# Pgam5, Serine/threonine-protein phosphatase PGAM5, mitochondrial, Mus musculus (entries 1 to 185 of 370)

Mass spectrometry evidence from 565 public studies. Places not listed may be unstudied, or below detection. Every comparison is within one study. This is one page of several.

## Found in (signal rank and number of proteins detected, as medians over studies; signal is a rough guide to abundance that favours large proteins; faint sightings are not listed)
  primary neurons | no. 430 of 5000 (2 studies, 380 to 490)
  Th17 cells | no. 580 of 6000 (1 study)
  peritoneal mast cells | no. 510 of 4700 (1 study)
  late 2-cell embryo | no. 560 of 5200 (2 studies, 450 to 680)
  kidney medullary cells | no. 540 of 4200 (1 study)
  late 1-cell embryo | no. 610 of 5200 (2 studies, 470 to 760)
  mini-oocytes | no. 710 of 6000 (1 study)
  MII oocytes | no. 730 of 5200 (3 studies, 550 to 910)
  hepatoma cells | no. 950 of 8600 (1 study)
  spermatocytes | no. 880 of 7000 (1 study)
  germinal vesicle oocytes | no. 660 of 3800 (2 studies, 600 to 730)
  small cell lung cancer cells | no. 880 of 5700 (1 study)
  mIMCD-3 cells | no. 850 of 5100 (2 studies, 700 to 990)
  cultured hippocampal neurons | no. 850 of 4400 (1 study)
  8-cell embryo | no. 630 of 2400 (3 studies, 460 to 840)
  blastocyst | no. 850 of 4300 (4 studies, 630 to 1300)
  cortical neurons | no. 950 of 5200 (8 studies, middle half 790 to 1400)
  4-cell embryo | no. 610 of 2000 (3 studies, 450 to 760)
  GT1-7 cells | no. 830 of 3700 (1 study)
  hippocampal neurons | no. 1200 of 7300 (2 studies, 1100 to 1300)
  forebrain excitatory neurons | no. 940 of 4700 (1 study)
  spinal cord neural stem cells | no. 1000 of 5400 (1 study)
  Y1 cells | no. 800 of 3400 (1 study)
  activated CD4+ T cells | no. 970 of 4600 (2 studies, 830 to 1100)
  metaphase II oocytes | no. 580 of 1600 (1 study)
  podocytes | no. 1200 of 7400 (1 study)
  KP-1 cells | no. 870 of 3600 (1 study)
  sperm | no. 950 of 4200 (3 studies, 820 to 1000)
  oocytes | no. 660 of 2000 (7 studies, 210 to 1200)
  embryonic cerebral cortex | no. 1200 of 6200 (2 studies, 100 to 2200)
  cortical cultures | no. 970 of 4200 (1 study)
  morula | no. 750 of 2400 (4 studies, 520 to 990)
  cortical cultures (Mus musculus with Human alphaherpesvirus 1) | no. 980 of 4100 (1 study)
  posterior presomitic mesoderm | no. 1400 of 7400 (1 study)
  J774A.1 cells | no. 1200 of 5900 (1 study)
  immortalized bone marrow-derived macrophages | no. 1100 of 4800 (4 studies, 1000 to 1800)
  MEF cells | no. 1200 of 5100 (1 study)
  1-cell embryo | no. 740 of 2000 (2 studies, 580 to 900)
  2-cell embryo | no. 710 of 1800 (2 studies, 580 to 840)
  E0771 cells | no. 1300 of 6000 (1 study)
  somites | no. 1400 of 7500 (1 study)
  Purkinje cells | no. 860 of 2600 (1 study)
  full-grown oocytes | no. 960 of 3200 (2 studies, 790 to 1100)
  LM3 cells | no. 1300 of 5800 (1 study)
  Neuro-2a cells | no. 1500 of 6900 (3 studies, 1300 to 2200)
  Pfa1 cells | no. 1100 of 4100 (1 study)
  anterior presomitic mesoderm | no. 1500 of 7500 (1 study)
  BMA3.1A7 cells | no. 1300 of 5500 (1 study)
  neural progenitor cells | no. 1200 of 4600 (2 studies, 980 to 1500)
  tenocytes | no. 1400 of 6200 (1 study)
  induced regulatory T cells | no. 1100 of 3800 (1 study)
  embryo | no. 1400 of 5400 (2 studies, 570 to 2200)
  bEnd.3 cells | no. 1400 of 5300 (2 studies)
  cortical neurons (Mus musculus with West Nile virus) | no. 1300 of 4800 (1 study)
  tail tendon | no. 940 of 2300 (1 study)
  EpH4 cells | no. 830 of 1800 (1 study)
  RAW264.7 cells | no. 1400 of 5100 (4 studies, 1300 to 2300)
  primary myoblasts | no. 1400 of 5000 (2 studies, 990 to 1900)
  fibroblasts | no. 1600 of 6400 (2 studies, 1400 to 1800)
  CGR8 cells | no. 1600 of 6000 (1 study)
  skeletal muscle fibers | no. 820 of 1700 (2 studies, 650 to 1000)
  colon epithelium (Mus musculus with Citrobacter rodentium) | no. 1600 of 6300 (1 study)
  osteoclasts | no. 1200 of 3400 (1 study)
  CD8+ T cells | no. 1700 of 6500 (14 studies, middle half 1600 to 2000)
  embryonic fibroblasts | no. 1500 of 5300 (24 studies, middle half 1400 to 2000)
  pancreatic cancer organoids | no. 1500 of 5100 (1 study)
  intestinal epithelial cells | no. 1800 of 7300 (1 study)
  neocortex | no. 1500 of 5100 (1 study)
  retina | no. 1400 of 4500 (10 studies, middle half 1200 to 1900)
  gonadal adipose tissue | no. 1700 of 6400 (1 study)
  T cells | no. 1700 of 6100 (3 studies, 1600 to 2100)
  triceps brachii muscle | no. 970 of 2000 (1 study)
  cancer-associated fibroblasts | no. 1600 of 5500 (1 study)
  neural retina | no. 1800 of 6200 (2 studies, 1500 to 2000)
  pre-B cells | no. 1200 of 3100 (1 study)
  gonadal white adipocytes | no. 1900 of 7600 (1 study)
  neural stem cells | no. 1400 of 4000 (3 studies, 1200 to 2000)
  CD4+ T cells | no. 1900 of 7100 (7 studies, 1700 to 2500)
  cerebellum | no. 1800 of 6000 (7 studies, 1400 to 3200)
  mixed forebrain culture | no. 1300 of 3300 (1 study)
  C2C12 cells | no. 1800 of 6100 (2 studies, 1400 to 2100)
  kidney tubules | no. 1800 of 6100 (2 studies, 1700 to 1800)
  soleus muscle | no. 1600 of 4900 (4 studies, 1500 to 3000)
  hematopoietic progenitor cells | no. 1900 of 6600 (1 study)
  ovary | no. 1900 of 6900 (2 studies, 1800 to 2100)
  thalamus | no. 2200 of 8800 (1 study)
  bone marrow-derived macrophages | no. 1800 of 5600 (8 studies, middle half 1400 to 2400)
  bone marrow-derived dendritic cells | no. 1200 of 2600 (1 study)
  macrophages | no. 1700 of 5500 (2 studies, 1300 to 2200)
  NSC-34 cells | no. 1900 of 6300 (1 study)
  immortalized macrophages | no. 1400 of 3400 (2 studies, 960 to 1800)
  AML12 cells | no. 1800 of 5600 (2 studies, 1400 to 2100)
  monocytic MDSCs | no. 1000 of 1900 (1 study)
  round spermatids | no. 1900 of 6100 (2 studies, 1600 to 2200)
  RAW264.7 cells (Mus musculus with Streptococcus suis) | no. 1300 of 2800 (1 study)
  thymus | no. 2200 of 7800 (3 studies, 2000 to 2400)
  kidney glomerulus | no. 2300 of 8800 (1 study)
  lymph node T cells | no. 2100 of 7000 (1 study)
  N9 microglia | no. 2000 of 6300 (1 study)
  embryonic stem cells | no. 1800 of 5000 (21 studies, middle half 1500 to 2400)
  neuroblastoma tumor | no. 2300 of 8200 (2 studies, 1900 to 2600)
  MutuDC cells | no. 2000 of 6400 (1 study)
  prefrontal cortex | no. 1900 of 5600 (4 studies, 1000 to 2000)
  spinal cord macrophages | no. 2300 of 8400 (1 study)
  skeletal muscle | no. 1500 of 3800 (7 studies, 450 to 3300)
  cardiac outflow tract | no. 2000 of 6200 (1 study)
  γδT17 cells | no. 2000 of 6100 (1 study)
  testis | no. 1900 of 5900 (7 studies, 920 to 2300)
  bone marrow-derived dendritic cells (Mus musculus with Murine coronavirus) | no. 1300 of 2600 (1 study)
  head | no. 1900 of 5800 (1 study)
  BV-2 cells | no. 2000 of 6200 (3 studies, 1600 to 2100)
  cardiomyocytes | no. 1900 of 5800 (2 studies, 990 to 2900)
  cerebral cortex | no. 2000 of 5600 (12 studies, middle half 1400 to 2100)
  colon epithelial cells | no. 1800 of 4700 (5 studies, 950 to 2900)
  cytotoxic T cells | no. 2100 of 6600 (5 studies, 1900 to 3000)
  spermatogonia | no. 2000 of 5900 (2 studies, 1900 to 2200)
  IMG microglial cells | no. 2300 of 7700 (2 studies, 1800 to 2800)
  cultured microglia | no. 2200 of 7000 (1 study)
  hippocampus | no. 1800 of 4700 (30 studies, middle half 1500 to 2300)
  naive CD4+ T cells | no. 1700 of 4200 (2 studies, 1400 to 2000)
  dorsal root ganglion | no. 2500 of 8800 (2 studies, 2100 to 2900)
  intestinal organoids | no. 2000 of 5300 (2 studies, 1100 to 2800)
  spleen | no. 2300 of 7000 (10 studies, middle half 2100 to 2900)
  B16-F10 cells | no. 2300 of 7400 (1 study)
  KPK cells | no. 1600 of 3700 (1 study)
  B cells | no. 2100 of 6000 (1 study)
  naive CD8+ T cells | no. 1900 of 4700 (2 studies, 1500 to 2300)
  gastric epithelial cells | no. 1800 of 4400 (1 study)
  brainstem | no. 1600 of 3300 (1 study)
  inhibitory forebrain neurons | no. 1700 of 3800 (1 study)
  paw skin | no. 2300 of 6900 (2 studies, 2100 to 2400)
  leukemia stem cells | no. 2100 of 6100 (2 studies, 1800 to 2500)
  activated splenocytes | no. 2000 of 5000 (1 study)
  left atrium | no. 2000 of 5300 (2 studies)
  NIH-3T3 cells | no. 2000 of 5300 (6 studies, 1100 to 2300)
  retinal progenitor cells | no. 1900 of 4700 (1 study)
  brain | no. 2100 of 5600 (33 studies, middle half 1700 to 2800)
  right atrium | no. 2100 of 5500 (2 studies, 1900 to 2200)
  small intestine epithelium | no. 2000 of 4900 (1 study)
  Pfa1 embryonic fibroblasts | no. 1200 of 1900 (1 study)
  gastruloids | no. 2000 of 5000 (1 study)
  C2C12 myotubes | no. 1700 of 3700 (4 studies, 510 to 2300)
  heart left ventricle | no. 2000 of 4600 (4 studies, 1700 to 2600)
  muscle-tendon junction | no. 1700 of 3400 (1 study)
  subcutaneous adipose tissue | no. 2300 of 6200 (2 studies, 2000 to 2600)
  activated B cells | no. 2600 of 7800 (2 studies, 1500 to 3800)
  splenic red pulp macrophages | no. 2400 of 6400 (1 study)
  lung adenocarcinoma cells | no. 2200 of 5500 (1 study)
  lens | no. 1700 of 3200 (1 study)
  blood progenitor cells | no. 2700 of 8300 (1 study)
  gastrocnemius muscle | no. 1900 of 4100 (3 studies, 1200 to 2600)
  blood basophils | no. 1800 of 3700 (1 study)
  3T3-L1 adipocytes | no. 1400 of 2200 (1 study)
  CLU177 cells | no. 1900 of 4100 (1 study)
  colon | no. 2400 of 6100 (6 studies, 1000 to 3800)
  quadriceps muscle | no. 1900 of 4000 (3 studies, 1100 to 2600)
  lung fibroblasts | no. 2600 of 7100 (1 study)
  bone marrow | no. 2700 of 7600 (2 studies, 1900 to 3400)
  marginal zone B cells | no. 2100 of 4900 (1 study)
  tendon | no. 1800 of 3600 (1 study)
  splenic marginal zone B cells | no. 2100 of 4900 (1 study)
  small intestine | no. 2400 of 6000 (2 studies, 2200 to 2600)
  liver sinusoidal endothelial cells | no. 2500 of 6500 (1 study)
  visceral adipose tissue | no. 2500 of 6300 (2 studies, 2100 to 2800)
  oocytes and preimplantation embryos | no. 1600 of 2600 (1 study)
  diaphragm | no. 2400 of 6100 (1 study)
  lung tumor | no. 2200 of 5000 (2 studies, 1300 to 3100)
  cortical astrocytes | no. 2500 of 6500 (1 study)
  MIN6 cells | no. 2300 of 5600 (2 studies, 1900 to 2700)
  glomeruli | no. 3100 of 9700 (1 study)
  spinal cord | no. 2300 of 5300 (2 studies, 1600 to 2900)
  reprogrammed hepatocytes | no. 1900 of 3800 (1 study)
  pluripotent stem cells | no. 2600 of 7000 (1 study)
  hypothalamus | no. 2600 of 6700 (4 studies, 1700 to 3100)
  LLC cells | no. 2400 of 5500 (1 study)
  right ventricle | no. 2300 of 4900 (3 studies, 2200 to 3400)
  cortico-hippocampal neurons | no. 2000 of 3800 (1 study)
  spleen B cells | no. 2500 of 5900 (2 studies)
  reticulocytes | no. 1700 of 2700 (1 study)
  large intestine | no. 2800 of 7300 (1 study)
  pancreatic islets | no. 2800 of 7200 (4 studies, 2000 to 2900)
  intestinal crypts | no. 2100 of 4100 (1 study)
  glomerular endothelial cells | no. 2100 of 4000 (1 study)
  Hoxb8-FL cells | no. 1700 of 2600 (1 study)
  pancreatic cancer cells | no. 2800 of 7100 (1 study)